## Isovalerylglycine

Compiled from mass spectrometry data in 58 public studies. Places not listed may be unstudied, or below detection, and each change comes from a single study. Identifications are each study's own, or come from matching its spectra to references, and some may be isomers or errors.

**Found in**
blood plasma (Homo sapiens)	10 studies
blood serum (Mus musculus)	10 studies
urine (Homo sapiens)	4 studies
cecal contents (Mus musculus)	4 studies
blood serum (Homo sapiens)	3 studies
feces (Homo sapiens)	3 studies
blood plasma (Mus musculus)	3 studies
feces (Mus musculus)	3 studies
heart (Mus musculus)	3 studies
urine (Mus musculus)	2 studies
urine (Mus musculus with Clostridium sporogenes)	2 studies
liver (Mus musculus)	2 studies
colon contents (Mus musculus)	2 studies
blood plasma (Rattus norvegicus)	2 studies
right ventricle (Rattus norvegicus)	2 studies
skeletal muscle (Bos taurus)	1 study
blood serum (Homo sapiens with Plasmodium falciparum)	1 study
intestinal lumen (Homo sapiens)	1 study
stool (Homo sapiens)	1 study
fallopian tube epithelial cells (Homo sapiens)	1 study
ovarian cancer cells (Homo sapiens)	1 study
HT-1080 cells (Homo sapiens)	1 study
HEK293T cells (Homo sapiens)	1 study
A549 cells (Homo sapiens)	1 study
liver (Macaca fascicularis)	1 study
blood serum (Macaca fascicularis)	1 study
hepatic portal vein serum (Macaca fascicularis)	1 study
cecal contents (Mus musculus with Clostridioides difficile)	1 study
lung (Mus musculus)	1 study
blood (Mus musculus)	1 study
cecal contents (Mus musculus with Bacteroides thetaiotaomicron with Collinsella aerofaciens with Eubacterium rectale with Parabacteroides distasonis with Edwardsiella tarda)	1 study
cecal contents (Mus musculus with Bacteroides thetaiotaomicron with Collinsella aerofaciens with Eubacterium rectale with Parabacteroides distasonis with Edwardsiella tarda with Clostridium sporogenes)	1 study
cecal contents (Mus musculus with Bacteroides thetaiotaomicron)	1 study
cecal contents (Mus musculus with Clostridium sporogenes)	1 study
feces (Mus musculus with Bacteroides thetaiotaomicron with Collinsella aerofaciens with Eubacterium rectale with Parabacteroides distasonis with Edwardsiella tarda)	1 study
feces (Mus musculus with Bacteroides thetaiotaomicron with Collinsella aerofaciens with Eubacterium rectale with Parabacteroides distasonis with Edwardsiella tarda with Clostridium sporogenes)	1 study
feces (Mus musculus with Bacteroides thetaiotaomicron)	1 study
feces (Mus musculus with Clostridium sporogenes)	1 study
feces (Mus musculus with Anaerostipes sp.)	1 study
feces (Mus musculus with Citrobacter portucalensis)	1 study
blood serum (Mus musculus with Bacteroides thetaiotaomicron with Collinsella aerofaciens with Eubacterium rectale with Parabacteroides distasonis with Edwardsiella tarda)	1 study
blood serum (Mus musculus with Bacteroides thetaiotaomicron with Collinsella aerofaciens with Eubacterium rectale with Parabacteroides distasonis with Edwardsiella tarda with Clostridium sporogenes)	1 study
blood serum (Mus musculus with Bacteroides thetaiotaomicron)	1 study
blood serum (Mus musculus with Clostridium sporogenes)	1 study
blood serum (Mus musculus with Anaerostipes sp.)	1 study
blood serum (Mus musculus with Citrobacter portucalensis)	1 study
urine (Mus musculus with Bacteroides thetaiotaomicron with Collinsella aerofaciens with Eubacterium rectale with Parabacteroides distasonis with Edwardsiella tarda)	1 study
urine (Mus musculus with Bacteroides thetaiotaomicron with Collinsella aerofaciens with Eubacterium rectale with Parabacteroides distasonis with Edwardsiella tarda with Clostridium sporogenes)	1 study
urine (Mus musculus with Bacteroides thetaiotaomicron)	1 study
urine (Mus musculus with Anaerostipes sp.)	1 study
urine (Mus musculus with Citrobacter portucalensis)	1 study
blood plasma (Mus musculus with Plasmodium chabaudi)	1 study
cecum (Mus musculus with Escherichia coli)	1 study
cecum (Mus musculus)	1 study
colon mucosa (Mus musculus)	1 study
stomach contents (Mus musculus)	1 study
proximal small intestine contents (Mus musculus)	1 study
mid small intestine contents (Mus musculus)	1 study
distal small intestine contents (Mus musculus)	1 study
kidney (Mus musculus)	1 study
gastrocnemius muscle (Mus musculus)	1 study
rumen fluid (Ovis aries)	1 study
urine (Rattus norvegicus)	1 study
feces (microbial community with Homo sapiens)	1 study

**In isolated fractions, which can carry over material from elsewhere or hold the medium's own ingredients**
reactor water, culture medium (microbial community)	1 study

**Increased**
8% hypoxia for 2 days vs normoxia, in serum of mice: 1.7× (n=8)
STZ plus high-fat diet (STAM) vs control at 7 weeks of age, in serum of male C57BL/6 STAM-model mice at 7 weeks of age: 3× (n=5)
STZ plus high-fat diet (STAM) vs control at 10 weeks of age, in serum of male C57BL/6 STAM-model mice at 10 weeks of age: 2.3× (n=5)
restraint stress (sampled immediately) vs naive, in colonic mucosa of adult male germ-free C57BL/6J mice: 2.4× (n=7)
LPS (3 mg/kg, 18 h) vs sham control, in hearts of young adult (10-week-old) male C57BL/6J mice: 2.9× (n=6)
intermittent fasting vs ad libitum feeding, in Tbx3 knockout mice, in liver of adult mice: 2× (n=3)

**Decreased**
recurrent angina vs angina-free at 9 months after PCI, in blood plasma of patients with stable angina after percutaneous coronary intervention: 2.1× (n=210)
antibiotic cocktail vs normal drinking water, both exposed to air, in serum of adult male C57BL/6J mice: 2× (n=7)
30 h after C. difficile challenge vs before challenge, in cecal content of cefoperazone-treated adult C57BL/6 mice: 3.3× (n=7)
conventional microbiota vs germ-free, in cecal contents of adult male Swiss Webster mice: 1.6× (n=3)
week 2 vs week 1 after diagnosis, in stool of people with primary Clostridioides difficile infection: 1.7× (n=46)
TB-peptide after LPS vs LPS alone (3 mg/kg LPS, 18 h), in hearts of young adult (10-week-old) male C57BL/6J mice: 6.5× (n=6)
antibiotics vs control water, both in air, in lung tissue of adult male C57BL/6J mice: 1.5× (n=7)
Clostridium sporogenes mono-colonization vs germ-free, in urine of adult male Swiss Webster mice: 2.2× (n=3)
six-member bacterial community vs germ-free, in urine of adult male Swiss Webster mice: 1.8× (n=3)
conventional microbiota vs germ-free, in urine of adult male Swiss Webster mice: 2.2× (n=3)
4-day vegetarian diet vs habitual omnivorous diet, in urine of healthy omnivorous adult women: 1.5× (n=35)